## Rattus norvegicus DENN domain containing 4B (Dennd4b) [F1LTT7]

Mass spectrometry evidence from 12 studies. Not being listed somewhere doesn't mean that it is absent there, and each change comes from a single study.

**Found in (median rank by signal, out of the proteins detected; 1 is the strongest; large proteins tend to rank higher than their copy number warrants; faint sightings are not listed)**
• left ventricle — #1400 of 5400 (1 study)
• kidney tubules — #1500 of 5900 (1 study)
• left atrium — #1900 of 5600 (1 study)
• right atrium — #2700 of 5700 (1 study)
• glomerulus — #3000 of 6200 (1 study)
• hippocampus — #3500 of 8000 (3 studies, 2700 to 4000)
• cerebellar white matter — #2900 of 4900 (1 study)
• NR8383 cells — #3200 of 6000 (1 study)
• cerebellum molecular layer — #3300 of 5100 (1 study)
• nucleus accumbens — #3900 of 5900 (2 studies, 3100 to 4700)
• heart — #4200 of 6500 (2 studies, 4100 to 4300)

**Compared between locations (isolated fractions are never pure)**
• Rattus norvegicus; tubules vs glomeruli, after ex vivo perifusion: 5.3-fold higher (n=3)
• heart tissue of rats; left atrium vs left ventricle: 1.6-fold lower (n=3)

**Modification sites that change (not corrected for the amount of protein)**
• S732 phosphorylation (F1LTT7): kidney of Wistar rats; cyclosporine A (3 days) vs saline vehicle: 1.6-fold lower (n=4)
• S732 phosphorylation (F1LTT7): kidney of Wistar rats; cyclosporine A (3 weeks) vs saline vehicle: 1.7-fold lower (n=4)
• S732 phosphorylation (F1LTT7): kidney of Wistar rats; tacrolimus vs DMSO/PEG vehicle: 1.6-fold lower (n=5)
• S736 phosphorylation (F1LTT7): kidney of Wistar rats; cyclosporine A (3 days) vs saline vehicle: 1.5-fold higher (n=4)